== Caenorhabditis elegans MAP kinase-activated protein kinase mak-2 (mak-2) ==

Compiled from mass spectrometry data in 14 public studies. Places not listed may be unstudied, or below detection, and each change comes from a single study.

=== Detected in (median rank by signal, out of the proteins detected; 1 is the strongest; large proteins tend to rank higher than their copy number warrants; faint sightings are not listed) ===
- whole body	rank 1900 of 5200 (4 studies, 1600 to 3200)
- whole organism	rank 2200 of 4100 (4 studies, 1800 to 2900)
- whole animal	rank 2500 of 4700 (2 studies, 1900 to 3100)
- young adult	rank 2800 of 5200 (2 studies, 2400 to 3100)
- L4 larva	rank 3100 of 6000 (1 study)

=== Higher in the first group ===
- adult day 12 vs adult day 2, both control RNAi — whole adult Caenorhabditis elegans worms fed E. coli HT115 — 5-fold (n=5)

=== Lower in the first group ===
- day 5 vs day 1 of adulthood, wild type — whole adult C. elegans worms — 4.3-fold (n=4)
- day 15 vs day 1 of adulthood, wild type — whole adult C. elegans worms — 3.4-fold (n=4)

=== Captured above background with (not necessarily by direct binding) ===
- TurboID::PRG-1 pull-down vs TurboID::PIE-1 3'UTR control — TurboID proximity-labelling pull-downs from adult Caenorhabditis elegans — 7-fold (n=3)
- TurboID::NPP-14 pull-down vs TurboID::PIE-1 3'UTR control — TurboID proximity-labelling pull-downs from adult Caenorhabditis elegans — 22-fold (n=3)